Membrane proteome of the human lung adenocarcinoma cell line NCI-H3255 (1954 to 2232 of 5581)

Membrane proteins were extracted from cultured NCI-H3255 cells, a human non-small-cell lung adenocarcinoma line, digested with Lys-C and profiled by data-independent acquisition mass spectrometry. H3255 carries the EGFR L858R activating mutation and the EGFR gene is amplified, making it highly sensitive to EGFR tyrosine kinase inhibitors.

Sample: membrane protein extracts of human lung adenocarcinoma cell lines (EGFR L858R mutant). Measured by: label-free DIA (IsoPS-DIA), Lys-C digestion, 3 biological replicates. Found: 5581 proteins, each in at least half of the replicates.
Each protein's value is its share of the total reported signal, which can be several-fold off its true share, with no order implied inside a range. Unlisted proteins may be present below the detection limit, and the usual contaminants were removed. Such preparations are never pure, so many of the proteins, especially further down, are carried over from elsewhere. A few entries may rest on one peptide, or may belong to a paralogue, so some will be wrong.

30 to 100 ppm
- ATP-binding cassette sub-family C member 10 (ABCC10)	known location: cell membrane and basolateral cell membrane
- ATP-binding cassette sub-family C member 5 (ABCC5)	known location: basolateral cell membrane and Golgi
- Monoacylglycerol lipase ABHD6 (ABHD6)	known location: late endosome membrane and lysosome
- Activin receptor type-1 (ACVR1)	known location: membrane
- Alcohol dehydrogenase class-3 (ADH5)	known location: cytoplasm
- Adenosine kinase (ADK)	known location: nucleus and cytoplasm
- Methylmalonate-semialdehyde/malonate-semialdehyde dehydrogenase [acylating], mitochondrial (ALDH6A1)	known location: mitochondrion
- Amphoterin-induced protein 2 (AMIGO2)	known location: cell membrane and nucleus
- Rabankyrin-5 (ANKFY1)	known location: cytoplasm and endosome membrane
- Anillin (ANLN)	known location: nucleus and cytoplasm
- Anthrax toxin receptor 1 (ANTXR1)	known location: cell membrane and cell projection
- AP-1 complex subunit gamma-like 2 (AP1G2)	known location: Golgi and cytoplasmic vesicle membrane
- AP-1 complex subunit mu-2 (AP1M2)	known location: Golgi and cytoplasmic vesicle
- Acylamino-acid-releasing enzyme (APEH)	known location: cytoplasm
- Apolipoprotein E (APOE)	known location: secreted and extracellular space
- Arfaptin-1 (ARFIP1)	known location: Golgi
- Actin-related protein 2/3 complex subunit 1B (ARPC1B)	known location: cytoplasm and cytoskeleton
- Atlastin-1 (ATL1)	known location: endoplasmic reticulum and Golgi
- V-type proton ATPase catalytic subunit A (ATP6V1A)	known location: cytoplasm and cytosol
- Barrier-to-autointegration factor (BANF1)	known location: nucleus and chromosome
- Bcl-2-associated transcription factor 1 (BCLAF1)	known location: cytoplasm and nucleus
- Bridge-like lipid transfer protein family member 2 (BLTP2)	known location: cell membrane and endoplasmic reticulum
- Ribosome biogenesis protein BRX1 homolog (BRIX1)	known location: nucleus and nucleolus
- Basigin (BSG)	known location: melanosome and cell membrane
- Butyrophilin subfamily 2 member A1 (BTN2A1)	known location: membrane
- Uncharacterized protein C1orf21 (C1orf21)
- Cell adhesion molecule 4 (CADM4)	known location: membrane
- Calpain-2 catalytic subunit (CAPN2)	known location: cytoplasm and cell membrane
- Cysteine--tRNA ligase, cytoplasmic (CARS1)	known location: cytoplasm
- Cell cycle and apoptosis regulator protein 2 (CCAR2)	known location: nucleus and cytoplasm
- Mitochondrial potassium channel (CCDC51)	known location: mitochondrion
- Monocyte differentiation antigen CD14 (CD14)	known location: cell membrane and secreted
- CD82 antigen (CD82)	known location: cell membrane and cytoplasmic vesicle
- Serine/threonine-protein kinase MRCK beta (CDC42BPB)	known location: cytoplasm and cell membrane
- Claudin-3 (CLDN3)	known location: cell junction and tight junction
- CKLF-like MARVEL transmembrane domain-containing protein 6 (CMTM6)	known location: cell membrane and early endosome membrane
- Cytochrome c oxidase assembly protein COX16 homolog, mitochondrial (COX16)	known location: mitochondrion
- Copine-2 (CPNE2)	known location: cytoplasm and nucleus
- Copine-3 (CPNE3)	known location: nucleus and cytoplasm
- EF-hand calcium-binding domain-containing protein 4B (CRACR2A)	known location: cytoplasm and cytoskeleton
- Casein kinase I isoform gamma-2 (CSNK1G2)	known location: cytoplasm and cell cortex
- Cytochrome b-245 chaperone 1 (CYBC1)	known location: endoplasmic reticulum
- Diacylglycerol lipase-alpha (DAGLA)	known location: cell membrane and postsynaptic density membrane
- Dephospho-CoA kinase domain-containing protein (DCAKD)
- Dehydrogenase/reductase SDR family member 13 (DHRS13)	known location: secreted
- Divergent protein kinase domain 1A (DIPK1A)	known location: endoplasmic reticulum
- DnaJ homolog subfamily C member 3 (DNAJC3)	known location: endoplasmic reticulum
- Auxilin (DNAJC6)	known location: cytoplasmic vesicle and clathrin-coated vesicle
- Dynamin-1 (DNM1)	known location: cell membrane and membrane
- Dedicator of cytokinesis protein 7 (DOCK7)	known location: cell projection and axon
- Developmentally-regulated GTP-binding protein 1 (DRG1)	known location: nucleus and cytoplasm
- Cytoplasmic dynein 1 light intermediate chain 1 (DYNC1LI1)	known location: cytoplasm and chromosome
- Ethylmalonyl-CoA decarboxylase (ECHDC1)	known location: cytoplasm and cytosol
- Enoyl-CoA hydratase, mitochondrial (ECHS1)	known location: mitochondrion
- EF-hand calcium-binding domain-containing protein 14 (EFCAB14)
- Ephrin-B1 (EFNB1)	known location: cell membrane and membrane raft
- Eukaryotic translation initiation factor 3 subunit C (EIF3C)	known location: cytoplasm
- Eukaryotic translation initiation factor 3 subunit H (EIF3H)	known location: cytoplasm
- Elongin-B (ELOB)	known location: nucleus
- Exocyst complex component 6 (EXOC6)	known location: cytoplasm and perinuclear region
- Proteinase-activated receptor 1 (F2R)	known location: cell membrane
- Fanconi anemia group I protein (FANCI)	known location: nucleus and cytoplasm
- Fibroblast growth factor receptor 3 (FGFR3)	known location: cell membrane and cytoplasmic vesicle
- Peptidyl-prolyl cis-trans isomerase FKBP3 (FKBP3)	known location: nucleus
- Protein flightless-1 homolog (FLII)	known location: nucleus and cytoplasm
- FERM domain-containing protein 6 (FRMD6)	known location: cytoplasm and cell membrane
- Frizzled-6 (FZD6)	known location: membrane and cell membrane
- Golgi-specific brefeldin A-resistance guanine nucleotide exchange factor 1 (GBF1)	known location: Golgi and endoplasmic reticulum
- Vitamin K-dependent gamma-carboxylase (GGCX)	known location: endoplasmic reticulum
- Glyoxalase domain-containing protein 4 (GLOD4)	known location: mitochondrion
- GMP synthase [glutamine-hydrolyzing] (GMPS)	known location: cytoplasm and cytosol
- Dihydroxyacetone phosphate acyltransferase (GNPAT)	known location: peroxisome
- Golgin subfamily A member 4 (GOLGA4)	known location: cytoplasm and Golgi
- Glycerol-3-phosphate acyltransferase 3 (GPAT3)	known location: endoplasmic reticulum
- G protein-regulated inducer of neurite outgrowth 1 (GPRIN1)	known location: cell membrane and cell projection
- Protein Aster-A (GRAMD1A)	known location: endoplasmic reticulum and cell membrane
- Histone H2A.V (H2AZ2)	known location: nucleus and chromosome
- Hydroxyacyl-coenzyme A dehydrogenase, mitochondrial (HADH)	known location: mitochondrion
- Host cell factor 1 (HCFC1)	known location: cytoplasm and nucleus
- Histone deacetylase 1 (HDAC1)	known location: nucleus
- HEAT repeat-containing protein 1 (HEATR1)	known location: nucleus and nucleolus
- Homocysteine-responsive endoplasmic reticulum-resident ubiquitin-like domain member 2 protein (HERPUD2)	known location: membrane
- HIG1 domain family member 2A, mitochondrial (HIGD2A)	known location: mitochondrion
- Hexokinase-2 (HK2)	known location: mitochondrion and cytoplasm
- High mobility group protein B1 (HMGB1)	known location: nucleus and chromosome
- 3-hydroxy-3-methylglutaryl-coenzyme A reductase (HMGCR)	known location: endoplasmic reticulum and peroxisome
- Hydroxysteroid dehydrogenase-like protein 2 (HSDL2)	known location: peroxisome and mitochondrion
- Heat shock 70 kDa protein 4 (HSPA4)	known location: cytoplasm
- E3 ubiquitin-protein ligase HUWE1 (HUWE1)	known location: cytoplasm and nucleus
- Interferon alpha/beta receptor 1 (IFNAR1)	known location: cell membrane and late endosome
- Interferon-related developmental regulator 1 (IFRD1)
- Scaffold protein ILK (ILK)	known location: cell junction and focal adhesion
- Mitochondrial inner membrane protease subunit 1 (IMMP1L)	known location: mitochondrion
- Inosine-5'-monophosphate dehydrogenase 2 (IMPDH2)	known location: cytoplasm and nucleus
- Inverted formin-2 (INF2)	known location: cytoplasm and perinuclear region
- IQ motif and SEC7 domain-containing protein 1 (IQSEC1)	known location: cytoplasm and nucleus
- Integrin alpha-9 (ITGA9)	known location: membrane
- JNK1/MAPK8-associated membrane protein (JKAMP)	known location: endoplasmic reticulum
- Katanin p60 ATPase-containing subunit A-like 2 (KATNAL2)	known location: cytoplasm and cytoskeleton
- Keratinocyte-associated transmembrane protein 2 (KCT2)	known location: membrane
- Laminin subunit alpha-4 (LAMA4)	known location: secreted and extracellular space
- Lysosomal-associated transmembrane protein 4A (LAPTM4A)	known location: endomembrane system
- LIM and SH3 domain protein 1 (LASP1)	known location: cytoplasm and cell cortex
- Leucine-rich repeats and immunoglobulin-like domains protein 3 (LRIG3)	known location: cell membrane and cytoplasmic vesicle membrane
- Leukotriene A-4 hydrolase (LTA4H)	known location: cytoplasm
- Putative RNA-binding protein Luc7-like 2 (LUC7L2)	known location: nucleus and nucleoplasm
- Microtubule-actin cross-linking factor 1, isoforms 1/2/3/4/5 (MACF1)	known location: cytoplasm and cytoskeleton
- Protein mago nashi homolog (MAGOH/MAGOHB)	known location: nucleus and cytoplasm
- Lysosomal alpha-mannosidase (MAN2B1)	known location: lysosome
- NADP-dependent malic enzyme (ME1)	known location: cytoplasm
- Multiple epidermal growth factor-like domains protein 9 (MEGF9)	known location: membrane
- Microfibrillar-associated protein 3-like (MFAP3L/MFAP3)	known location: cell membrane and nucleus
- Myelin protein zero-like protein 2 (MPZL2)	known location: membrane
- Large ribosomal subunit protein uL10m (MRPL10)	known location: mitochondrion
- Large ribosomal subunit protein uL3m (MRPL3)	known location: mitochondrion
- Large ribosomal subunit protein mL41 (MRPL41)	known location: mitochondrion
- Small ribosomal subunit protein mS22 (MRPS22)	known location: mitochondrion
- Small ribosomal subunit protein uS7m (MRPS7)	known location: mitochondrion
- Magnesium transporter MRS2 homolog, mitochondrial (MRS2)	known location: mitochondrion
- DNA mismatch repair protein Msh2 (MSH2)	known location: nucleus and chromosome
- Cytochrome c oxidase subunit 1 (MT-CO1)	known location: mitochondrion
- Matrix-remodeling-associated protein 7 (MXRA7)	known location: membrane
- Myosin-11 (MYH11)	known location: melanosome
- Unconventional myosin-IXb (MYO9B)	known location: cytoplasm and cell cortex
- N-alpha-acetyltransferase 50 (NAA50)	known location: cytoplasm and nucleus
- Gamma-soluble NSF attachment protein (NAPG)	known location: membrane and Golgi
- Condensin complex subunit 1 (NCAPD2)	known location: nucleus and cytoplasm
- Nuclear cap-binding protein subunit 1 (NCBP1)	known location: nucleus and cytoplasm
- Nuclear receptor coactivator 4 (NCOA4)	known location: cytoplasmic vesicle and autophagosome
- NADH dehydrogenase [ubiquinone] iron-sulfur protein 2, mitochondrial (NDUFS2)	known location: mitochondrion
- E3 ubiquitin-protein ligase NEDD4-like (NEDD4L)	known location: cytoplasm and Golgi
- Na(+)/H(+) exchange regulatory cofactor NHE-RF1 (NHERF1)	known location: cytoplasm and apical cell membrane
- Actin remodeling regulator NHS (NHS)	known location: apical cell membrane and cell projection
- NHS-like protein 3 (NHSL3)
- Protein Niban 1 (NIBAN1)	known location: cytoplasm and membrane
- Ninjurin-1 (NINJ1)	known location: cell membrane and synaptic cell membrane
- Nuclear pore complex protein Nup107 (NUP107)	known location: nucleus and nuclear pore complex
- Nuclear pore complex protein Nup205 (NUP205)	known location: nucleus and nuclear pore complex
- Obg-like ATPase 1 (OLA1)	known location: cytoplasm and nucleus
- Optic atrophy 3 protein (OPA3)	known location: mitochondrion
- Platelet-activating factor acetylhydrolase IB subunit alpha2 (PAFAH1B2)	known location: cytoplasm
- Serine/threonine-protein kinase PAK 4 (PAK4)	known location: cytoplasm
- Serine/threonine-protein kinase PAK 6 (PAK6)	known location: cytoplasm and nucleus
- Paralemmin-1 (PALM)	known location: cell membrane and cell projection
- Programmed cell death protein 6 (PDCD6)	known location: endoplasmic reticulum and cytoplasmic vesicle
- Pyruvate dehydrogenase E1 component subunit alpha, somatic form, mitochondrial (PDHA1)	known location: mitochondrion
- Sister chromatid cohesion protein PDS5 homolog A (PDS5A)	known location: nucleus
- Platelet endothelial cell adhesion molecule (PECAM1)	known location: cell membrane and membrane raft
- Peroxisomal ATPase PEX6 (PEX6)	known location: cytoplasm and cytosol
- Phosphatidylinositol N-acetylglucosaminyltransferase subunit H (PIGH)	known location: cytoplasm
- 5'-3' exonuclease PLD3 (PLD3)	known location: endoplasmic reticulum and lysosome
- Pleckstrin homology domain-containing family H member 3 (PLEKHH3)
- Phospholipid phosphatase 2 (PLPP2)	known location: membrane and cell membrane
- Pleiotropic regulator 1 (PLRG1)	known location: nucleus
- Plexin-B1 (PLXNB1)	known location: cell membrane and secreted
- Bifunctional polynucleotide phosphatase/kinase (PNKP)	known location: nucleus and chromosome
- Polyribonucleotide nucleotidyltransferase 1, mitochondrial (PNPT1)	known location: cytoplasm and mitochondrion
- Podocalyxin-like protein 2 (PODXL2)	known location: membrane
- DNA-directed RNA polymerases I, II, and III subunit RPABC5 (POLR2L)	known location: nucleus and nucleolus
- Protein O-linked-mannose beta-1,4-N-acetylglucosaminyltransferase 2 (POMGNT2)	known location: endoplasmic reticulum
- Protein O-mannosyl-transferase 2 (POMT2)	known location: endoplasmic reticulum
- Inorganic pyrophosphatase (PPA1)	known location: cytoplasm
- Phosphopantothenate--cysteine ligase (PPCS)
- Thioredoxin-dependent peroxide reductase, mitochondrial (PRDX3)	known location: mitochondrion and cytoplasm
- Peroxiredoxin-4 (PRDX4)	known location: cytoplasm and endoplasmic reticulum
- Protein kinase C delta type (PRKCD)	known location: cytoplasm and perinuclear region
- Pre-mRNA-processing factor 40 homolog A (PRPF40A)	known location: nucleus
- Proline-rich protein 11 (PRR11)	known location: cytoplasm and nucleus
- Proteasome subunit beta type-1 (PSMB1)	known location: cytoplasm and nucleus
- 26S proteasome regulatory subunit 6B (PSMC4)	known location: cytoplasm and nucleus
- 26S proteasome non-ATPase regulatory subunit 11 (PSMD11)	known location: nucleus and cytoplasm
- 26S proteasome non-ATPase regulatory subunit 14 (PSMD14)
- Proteasome activator complex subunit 3 (PSME3)	known location: nucleus and cytoplasm
- Pentatricopeptide repeat-containing protein 2, mitochondrial (PTCD2)	known location: mitochondrion
- Phosphatidylserine synthase 1 (PTDSS1)	known location: endoplasmic reticulum
- Glutamine--tRNA ligase (QARS1)	known location: cytoplasm and cytosol
- Ras-related protein Rab-20 (RAB20)	known location: Golgi and cytoplasmic vesicle
- Ras-related protein Rab-30 (RAB30)	known location: membrane and Golgi
- Double-strand-break repair protein rad21 homolog (RAD21)	known location: nucleus and chromosome
- Ankycorbin (RAI14)	known location: cytoplasm and cytoskeleton
- Ral GTPase-activating protein subunit beta (RALGAPB)
- RNA-binding protein Raly (RALY)	known location: nucleus
- E3 SUMO-protein ligase RanBP2 (RANBP2)	known location: nucleus and nuclear pore complex
- Histone-binding protein RBBP7 (RBBP7)	known location: nucleus
- RNA-binding protein 28 (RBM28)	known location: nucleus and nucleolus
- Protein RCC2 (RCC2)	known location: nucleus and nucleolus
- Retinol dehydrogenase 14 (RDH14)
- Replication factor C subunit 3 (RFC3)	known location: nucleus
- Regulator of G-protein signaling 19 (RGS19)	known location: membrane
- Antiviral innate immune response receptor RIG-I (RIGI)	known location: cytoplasm and cell projection
- E3 ubiquitin-protein ligase RNF185 (RNF185)	known location: mitochondrion and endoplasmic reticulum
- Large ribosomal subunit protein eL42 (RPL36A)	known location: cytoplasm
- Large ribosomal subunit protein eL38 (RPL38)	known location: cytoplasm
- Ribosomal protein S6 kinase alpha-1 (RPS6KA1)	known location: nucleus and cytoplasm
- Ribonucleoside-diphosphate reductase large subunit (RRM1)	known location: cytoplasm
- Ribosomal RNA processing protein 1 homolog A (RRP1)	known location: nucleus and nucleolus
- RRP12-like protein (RRP12)	known location: nucleus and nucleolus
- Ribosomal RNA processing protein 1 homolog B (RRP1B)	known location: nucleus and nucleolus
- RuvB-like 2 (RUVBL2)	known location: nucleus and nucleoplasm
- Ribitol-5-phosphate xylosyltransferase 1 (RXYLT1)	known location: Golgi
- Lathosterol oxidase (SC5D)	known location: endoplasmic reticulum
- Sterol regulatory element-binding protein cleavage-activating protein (SCAP)	known location: endoplasmic reticulum and Golgi
- Retinoid-inducible serine carboxypeptidase (SCPEP1)	known location: secreted
- Succinate dehydrogenase [ubiquinone] cytochrome b small subunit, mitochondrial (SDHD)	known location: mitochondrion
- SERPINE1 mRNA-binding protein 1 (SERBP1)	known location: cytoplasm and nucleus
- Serine incorporator 1 (SERINC1)	known location: endoplasmic reticulum
- Splicing factor 3A subunit 1 (SF3A1)	known location: nucleus
- Splicing factor 3A subunit 3 (SF3A3)	known location: nucleus
- SID1 transmembrane family member 2 (SIDT2)	known location: lysosome and cell membrane
- Serine/threonine-protein kinase SIK3 (SIK3)	known location: cytoplasm
- Mitochondrial adenyl nucleotide antiporter SLC25A25 (SLC25A25)	known location: mitochondrion
- Mitochondrial glutathione transporter SLC25A40 (SLC25A40)	known location: mitochondrion
- CMP-sialic acid transporter (SLC35A1)	known location: Golgi
- Nucleotide sugar transporter SLC35D1 (SLC35D1)	known location: endoplasmic reticulum
- Lysosomal proton-coupled steroid conjugate and bile acid symporter SLC46A3 (SLC46A3)	known location: lysosome
- Mitochondrial sodium/calcium exchanger protein (SLC8B1)	known location: mitochondrion
- Sodium/hydrogen exchanger 6 (SLC9A6)	known location: endosome membrane and recycling endosome membrane
- Structural maintenance of chromosomes protein 3 (SMC3)	known location: nucleus and chromosome
- Synaptosomal-associated protein 29 (SNAP29)	known location: cytoplasm and Golgi
- SNARE-associated protein Snapin (SNAPIN)	known location: membrane and cytoplasm
- Sorbitol dehydrogenase (SORD)	known location: mitochondrion and cell projection
- Mitochondrial inner membrane m-AAA protease component paraplegin (SPG7)	known location: mitochondrion
- Signal peptide peptidase-like 3 (SPPL3)	known location: endoplasmic reticulum and Golgi
- Serine palmitoyltransferase 3 (SPTLC3)	known location: endoplasmic reticulum
- Lupus La protein (SSB)	known location: nucleus
- Single-stranded DNA-binding protein, mitochondrial (SSBP1)	known location: mitochondrion
- Suppressor of tumorigenicity 14 protein (ST14)	known location: membrane
- CMP-N-acetylneuraminate-beta-galactosamide-alpha-2,3-sialyltransferase 1 (ST3GAL1)	known location: Golgi and secreted
- Lactosylceramide alpha-2,3-sialyltransferase (ST3GAL5)	known location: Golgi
- Signal transducing adapter molecule 2 (STAM2)	known location: cytoplasm and early endosome membrane
- Stanniocalcin-1 (STC1)	known location: secreted
- Stromal interaction molecule 2 (STIM2)	known location: endoplasmic reticulum
- Serine-threonine kinase receptor-associated protein (STRAP)	known location: cytoplasm and nucleus
- Syntaxin-18 (STX18)	known location: endoplasmic reticulum and Golgi
- Transforming acidic coiled-coil-containing protein 1 (TACC1)	known location: cytoplasm and nucleus
- Transmembrane anterior posterior transformation protein 1 homolog (TAPT1)	known location: cytoplasm and cytoskeleton
- Transducin beta-like protein 3 (TBL3)	known location: nucleus and nucleolus
- Tudor and KH domain-containing protein (TDRKH)	known location: cytoplasm and mitochondrion
- Telomeric repeat-binding factor 2 (TERF2)	known location: nucleus and chromosome
- Mitochondrial import inner membrane translocase subunit Tim9 (TIMM9)	known location: mitochondrion
- Tight junction protein 2 (TJP2)	known location: cell junction and adherens junction
- Transmembrane channel-like protein 5 (TMC5)	known location: membrane
- Transmembrane emp24 domain-containing protein 3 (TMED3)	known location: endoplasmic reticulum and Golgi
- Transmembrane protein 131-like (TMEM131L)	known location: cell membrane and cytoplasm
- Transmembrane protein 19 (TMEM19)	known location: membrane
- Transmembrane protein 39B (TMEM39B)	known location: endoplasmic reticulum
- Transmembrane protein 69 (TMEM69)	known location: membrane
- Protein O-mannosyl-transferase TMTC2 (TMTC2)	known location: membrane and endoplasmic reticulum
- Tenascin (TNC)	known location: secreted and extracellular space
- DNA topoisomerase 2-alpha (TOP2A)	known location: cytoplasm and nucleus
- Tropomyosin alpha-4 chain (TPM4)	known location: cytoplasm and cytoskeleton
- Heat shock protein 75 kDa, mitochondrial (TRAP1)	known location: mitochondrion
- Triple functional domain protein (TRIO)	known location: cytoplasm and cell projection
- Pachytene checkpoint protein 2 homolog (TRIP13)
- Transient receptor potential cation channel subfamily M member 7 (TRPM7)	known location: cell membrane and cytoplasmic vesicle membrane
- Tetraspanin-8 (TSPAN8)	known location: cell membrane
- Tetratricopeptide repeat protein 13 (TTC13)
- Tubulin beta-6 chain (TUBB6)	known location: cytoplasm and cytoskeleton
- SUMO-activating enzyme subunit 2 (UBA2)	known location: cytoplasm and nucleus
- Ubiquitin-associated domain-containing protein 1 (UBAC1)	known location: cytoplasm
- Ubiquitin-conjugating enzyme E2 E1 (UBE2E1/UBE2E3/UBE2E2)	known location: nucleus
- Ubiquitin-conjugating enzyme E2 L3 (UBE2L3)	known location: nucleus and cytoplasm
- Ubiquitin-conjugating enzyme E2 variant 1 (UBE2V1)	known location: nucleus
- Ubiquitin carboxyl-terminal hydrolase isozyme L1 (UCHL1)	known location: cytoplasm and endoplasmic reticulum
- Uridine 5'-monophosphate synthase (UMPS)
- Protein unc-45 homolog A (UNC45A)	known location: cytoplasm and perinuclear region
- Ubiquinol-cytochrome c reductase complex assembly factor 6 (UQCC6)	known location: mitochondrion
- Ubiquitin carboxyl-terminal hydrolase 5 (USP5)	known location: cytoplasm and stress granule
- Intermembrane lipid transfer protein VPS13C (VPS13C)	known location: mitochondrion and lipid droplet
- Vacuolar protein sorting-associated protein 18 homolog (VPS18)	known location: late endosome membrane and lysosome
- Vacuolar protein sorting-associated protein 26A (VPS26A)	known location: cytoplasm and endosome membrane
- Vacuolar protein sorting-associated protein 29 (VPS29)	known location: cytoplasm and membrane
- VPS35 endosomal protein-sorting factor-like (VPS35L)	known location: membrane and endosome
- Vacuolar protein sorting-associated protein 41 homolog (VPS41)	known location: endosome membrane and late endosome membrane
- Visinin-like protein 1 (VSNL1)
- Vesicle transport through interaction with t-SNAREs homolog 1A (VTI1A)	known location: cytoplasmic vesicle and Golgi
- WD repeat domain phosphoinositide-interacting protein 2 (WIPI2)	known location: preautophagosomal structure membrane
- 14-3-3 protein eta (YWHAH)
- Zinc finger CCCH-type antiviral protein 1 (ZC3HAV1)	known location: cytoplasm and nucleus